## Mus musculus Sodium-coupled neutral amino acid transporter 7 (Slc38a7)

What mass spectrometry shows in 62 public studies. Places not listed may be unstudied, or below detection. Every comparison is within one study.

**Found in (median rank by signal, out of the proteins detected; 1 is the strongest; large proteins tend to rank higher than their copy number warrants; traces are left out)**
- splenic red pulp macrophages [#2000 of 6400 (1 study)]
- C2C12 cells [#2200 of 7200 (1 study)]
- podocytes [#2700 of 7400 (1 study)]
- liver-recruited macrophages [#2300 of 4600 (1 study)]
- immortalized bone marrow-derived macrophages [#2300 of 4400 (1 study)]
- Hepa 1-6 cells [#3200 of 7800 (1 study)]
- cultured microglia [#3400 of 7000 (1 study)]
- primary neurons [#4000 of 9200 (1 study)]
- BV-2 cells [#3800 of 8100 (1 study)]
- bone marrow-derived macrophages [#3400 of 6200 (5 studies, 1800 to 3700)]
- microglia [#3500 of 6300 (7 studies, 830 to 5400)]
- IMG microglial cells [#3900 of 7700 (2 studies, 3300 to 4500)]
- visceral adipose tissue [#4200 of 8700 (1 study)]
- spinal cord macrophages [#4100 of 8400 (1 study)]
- cortical neurons [#3700 of 6500 (2 studies, 3500 to 3800)]
- Neuro-2a cells [#3900 of 7200 (2 studies, 3800 to 4000)]
- subcutaneous adipose tissue [#4500 of 8700 (1 study)]
- gonadal white adipocytes [#4200 of 7600 (1 study)]
- peritoneal macrophages [#4000 of 6800 (1 study)]
- MIN6 cells [#4400 of 8300 (1 study)]
- hippocampus [#4300 of 6800 (1 study)]
- mast cells [#4200 of 6600 (1 study)]
- cortex [#4300 of 6700 (1 study)]
- mini-oocytes [#4100 of 6000 (1 study)]
- hepatoma cells [#5000 of 8600 (1 study)]
- B16-F10 cells [#4700 of 7400 (1 study)]
- hippocampal neurons [#4600 of 7300 (2 studies, 4400 to 4900)]
- kidney glomerulus [#5100 of 8800 (1 study)]
- liver sinusoidal endothelial cells [#4400 of 6500 (1 study)]
- liver [#5100 of 8600 (3 studies, 4900 to 5800)]
- fibroblasts [#5000 of 7900 (1 study)]
- embryonic fibroblasts [#5100 of 7900 (2 studies, 4800 to 5300)]
- brown adipose tissue [#5300 of 7900 (1 study)]
- CD8+ T cells [#5300 of 7700 (1 study)]
- spleen [#5700 of 8300 (1 study)]
- lung [#6600 of 9700 (1 study)]
- glomeruli [#6600 of 9700 (1 study)]

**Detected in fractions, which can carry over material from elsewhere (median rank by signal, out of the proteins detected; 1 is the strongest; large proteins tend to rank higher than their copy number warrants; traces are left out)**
- brain endothelial cells, extracellular vesicles [#500 of 4900 (1 study)]

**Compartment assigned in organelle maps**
- lysosome [E14TG2a cells]

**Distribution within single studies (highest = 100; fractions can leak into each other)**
- BV-2 cells 100, cultured microglia 83, microglia 39
- fractions of neural stem cells: cytosol 100, whole 63, nucleus 39
- fractions of 4T1 cells: motile vesicles 100, 2800 g pellet 62, blebbisomes 42, small extracellular vesicles 31, down to large extracellular vesicles 25

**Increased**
- primary B cells from mouse lymph nodes | MYCi361 vs untreated, both activated | 2.2x (n=3)
- membrane fraction of bone marrow cells from INR leukemic mice co-cultured with bone marrow endothelial cells | Compound 27 Elovl1 inhibitor (7 days) vs vehicle | 1.9x (n=3)
- in vitro activated cytotoxic T lymphocytes from mouse, maintained in IL-2 | Usp30 knockout vs wild type, IL-2 maintained | 1.7x (n=4)
- in vitro activated cytotoxic T lymphocytes from mouse, maintained in IL-2 | Usp30 knockout vs wild type, both restimulated with anti-CD3 for 4.5 h plus cycloheximide | 2.2x (n=4)
- Lin-negative leukemia stem cells sorted from spleens of leukemic mice | Slc6a6 (TauT) knockout vs wild type | 1.6x (n=5)
- lung tissue of mice | bleomycin-induced fibrosis at day 28 vs healthy day 0 | 1.5x (n=4)
- matrix vesicles isolated from extracellular matrix of MC3T3-E1 mouse osteoblast cultures | day 21 vs day 7 of osteogenic differentiation | 1.4x (n=3)
- allograft tumors of mouse melanoma cells grown in C57BL/6 mice | Ndufs4 knockout vs non-targeting control | 2x (n=4)
- oocyte-like cells (mini-oocytes) induced in culture from mouse embryonic stem cells vs fully grown oocytes collected from ovaries of mice | 8F mini-oocytes (day 21) vs in vivo fully grown oocytes | 2.1x (n=3)
- pancreatic islets of female mice | beta-cell Vps41 knockout vs floxed control | 6.8x (n=3)

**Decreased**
- splenic follicular B cells from mice, sorted and activated in culture with anti-IgM and IL-4 for 24 h | Myc knockout vs control | 2x (n=3)
- CD19+ B cells sorted from lymph nodes of adult C57BL/6 mice | LPS and IL-4 (24 h) vs naive | 1.7x (n=3)
- B cells purified from lymph nodes of adult C57BL/6 mice | anti-CD40 + IL-4 (40 h) vs naive | 1.9x (n=3)
- B cells purified from lymph nodes of adult C57BL/6 mice | anti-IgM + anti-CD40 + IL-4 (40 h) vs naive | 1.9x (n=3)
- B cells purified from lymph nodes of adult C57BL/6 mice | anti-IgM + IL-4 (40 h) vs naive | 2.2x (n=3)
- immortalized bone-marrow-derived macrophages from mice | Pam3CSK4 priming then transfected Kdo2-lipid A vs untreated | quantified only in Untreated (n=3)
- mouse oocytes and preimplantation embryos | late 1-cell embryo vs MII oocyte | quantified only in MII oocyte (n=3)
- mouse RAW264.7 macrophage cell line | IFN-γ and LPS (24 h) vs untreated | 3.4x (n=3, technical repeats)

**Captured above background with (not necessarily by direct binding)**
- anti-HA pull-downs from immortalized mouse embryonic fibroblasts | LysoTag lysosome IP vs mock IP, wild-type VPS35 | 32x (n=6)
- anti-HA pull-downs from immortalized mouse embryonic fibroblasts | LysoTag lysosome IP vs mock IP, VPS35 D620N | 84x (n=6)
- anti-HA pull-downs from homozygous VPS35 D620N knock-in mouse embryonic fibroblasts | LysoTag lysosome IP vs mock IP | 12x (n=6)
- biotinylated proteins captured from hippocampal CA1 pyramidal neurons of mice | PSD95 intrabody-TurboID vs control TurboID, wild-type mice, 6 months | quantified only in WT 6m PSD95 (n=4)
- lysosome immunoprecipitates from liver of adult mice | LysoTag (L+) lysosome IP vs control (L-) IP | 74x (n=3)
- anti-HA lysosome immunoprecipitates from mouse Neuro-2a neuroblastoma cells | TMEM192-3xHA anti-HA LysoIP vs untagged background, cells without human APOE | 30000x (n=3)
- anti-HA lysosome immunoprecipitates from mouse Neuro-2a neuroblastoma cells | TMEM192-3xHA anti-HA LysoIP vs untagged background, cells expressing human APOE3 | 35000x (n=3)
- anti-HA lysosome immunoprecipitates from mouse Neuro-2a neuroblastoma cells | TMEM192-3xHA anti-HA LysoIP vs untagged background, cells expressing human APOE4 | 28000x (n=3)

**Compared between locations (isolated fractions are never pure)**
- extracellular vesicles from mouse 4T1 breast cancer cells | MoVes vs small EVs | 3.5x higher (n=3)
- extracellular vesicles from mouse 4T1 breast cancer cells | MoVes vs large EVs | 3.4x higher (n=3)
- mouse neural stem cells | nucleus vs whole cell input | 1.6x lower (n=4)
- mouse neural stem cells | nucleus vs cytosol | 2.6x lower (n=4)